== C08B6.8, Probable oligoribonuclease in Caenorhabditis elegans ==

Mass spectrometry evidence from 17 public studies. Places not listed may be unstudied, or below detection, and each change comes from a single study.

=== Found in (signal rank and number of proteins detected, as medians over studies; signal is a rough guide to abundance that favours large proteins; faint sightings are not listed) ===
young adult: rank 1900 of 5200 (2 studies, 1800 to 2100)
whole animal: rank 2100 of 5000 (3 studies, 2000 to 2900)
whole organism: rank 2200 of 4800 (4 studies, 1500 to 2700)
whole body: rank 2500 of 5100 (4 studies, 1700 to 3100)
gravid adult: rank 2200 of 3400 (1 study)
dauer larva: rank 2100 of 3100 (1 study)
L4 larva: rank 3200 of 6000 (1 study)

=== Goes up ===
insoluble fraction of lysate from non-synchronized hsp-17 deletion Caenorhabditis elegans heated at 37 °C | added Sip1 vs no added chaperone | 4.1× (n=4)

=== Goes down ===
soluble fraction of lysate from non-synchronized hsp-17 deletion Caenorhabditis elegans heated at 37 °C | added Hsp17 vs no added chaperone | 1.5× (n=4)
soluble fraction of lysate from non-synchronized hsp-17 deletion Caenorhabditis elegans heated at 37 °C | added Sip1 vs no added chaperone | 2.1× (n=4)